**Rattus norvegicus Gucy1a1 – Guanylate cyclase soluble subunit alpha-1**

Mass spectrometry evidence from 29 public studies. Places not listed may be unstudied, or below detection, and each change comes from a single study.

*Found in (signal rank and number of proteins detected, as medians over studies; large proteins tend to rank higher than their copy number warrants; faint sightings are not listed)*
  lung  rank 480 of 5100 (3 studies, 460 to 1000)
  lateral septum  rank 920 of 3800 (1 study)
  neurointermediate lobe of pituitary  rank 1600 of 7400 (2 studies, 1200 to 1900)
  glomerulus  rank 1800 of 6200 (1 study)
  cortical neurons  rank 1700 of 4700 (1 study)
  kidney  rank 1700 of 5100 (5 studies, 1100 to 3100)
  kidney tubules  rank 1900 of 5900 (1 study)
  frontal cortex  rank 2000 of 5800 (2 studies, 1500 to 2500)
  nucleus accumbens  rank 2100 of 5900 (2 studies, 1500 to 2700)
  PC12 cells  rank 1500 of 2900 (2 studies, 1100 to 2000)
  spleen  rank 1600 of 2600 (1 study)
  medial prefrontal cortex  rank 2000 of 4500 (1 study)
  liver  rank 2300 of 5300 (2 studies, 1900 to 2800)
  medial amygdala  rank 2200 of 4500 (1 study)
  brain  rank 2300 of 3300 (5 studies, 1700 to 2700)
  neocortex  rank 2300 of 3300 (1 study)
  cultured neuronal cells  rank 3400 of 6300 (1 study)
  hippocampus  rank 3400 of 5600 (5 studies, 2100 to 3800)
  primitive heart tube  rank 4100 of 7100 (1 study)

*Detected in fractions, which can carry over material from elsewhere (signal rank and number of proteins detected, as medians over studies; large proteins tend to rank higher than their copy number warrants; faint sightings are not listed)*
  frontal cortex, synaptosomes  rank 1900 of 6700 (1 study)

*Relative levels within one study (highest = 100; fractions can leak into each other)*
  lung 100, brain 17, spleen 13, kidney 12, down to testis 2
  lung 100, kidney 21, skeletal muscle 13, testis 4

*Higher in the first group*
  rat PC12 cells (total cell lysate); ATG5 knockout vs wild type: 1.7-fold (n=3)

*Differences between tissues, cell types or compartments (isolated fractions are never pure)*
  Rattus norvegicus; kidney vs lung: 7.6-fold lower (n=8, technical repeats)
  Rattus norvegicus; lung vs kidney: 4.4-fold higher (n=4)

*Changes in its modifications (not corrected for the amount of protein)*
  S107 phosphorylation (P19686): differentiated rat L6 myotubes; hyperosmotic stress vs untreated: 2.2-fold higher (n=3)
  S108 phosphorylation (P19686): differentiated rat L6 myotubes; DNP vs untreated: 2.3-fold higher (n=4)